== nusG (Transcription termination/antitermination protein NusG), Staphylococcus aureus ==

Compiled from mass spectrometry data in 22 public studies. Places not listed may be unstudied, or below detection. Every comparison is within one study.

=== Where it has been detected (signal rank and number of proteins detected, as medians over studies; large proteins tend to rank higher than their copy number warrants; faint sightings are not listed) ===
cultured cells | rank 240 of 1300 (22 studies, middle half 190 to 320)

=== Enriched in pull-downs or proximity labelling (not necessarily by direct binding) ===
ABP2 probe (5 uM) vs DMSO, in activity-based probe pull-downs from Staphylococcus aureus cells: 2.1-fold (n=3)
6 µM L15 probe vs DMSO, in Staphylococcus aureus USA300 Lac (JE2) cells, UV-irradiated, biotin-clicked and streptavidin-enriched: 2.2-fold (n=4)

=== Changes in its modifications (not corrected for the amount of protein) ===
S96 phosphorylation (Q2G0P2): acidic pH 5.5 vs pH 7.4, wild type, in Staphylococcus aureus NCTC 8325 cells: 2.4-fold lower (n=4)